Gallus gallus SRPRB Signal recognition particle receptor subunit beta

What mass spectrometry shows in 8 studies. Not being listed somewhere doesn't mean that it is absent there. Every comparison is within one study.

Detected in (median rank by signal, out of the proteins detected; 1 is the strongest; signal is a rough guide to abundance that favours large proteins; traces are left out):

  DT40 cells [no. 670 of 5100 (2 studies, 520 to 810)]
  liver [no. 1100 of 5300 (1 study)]
  chondrogenic micromass culture [no. 1500 of 5900 (1 study)]
  midbrain [no. 1600 of 5800 (1 study)]
  bursa of Fabricius (Gallus gallus with Reticuloendotheliosis virus) [no. 2100 of 5600 (1 study)]
  brain [no. 3000 of 6300 (1 study)]

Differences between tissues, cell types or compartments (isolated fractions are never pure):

  migrasomes (collagen) vs cell body — Gallus gallus embryo cells — 3.2x higher (n=3)
  migrasomes (trypsin) vs cell body — Gallus gallus embryo cells — 2.7x higher (n=2)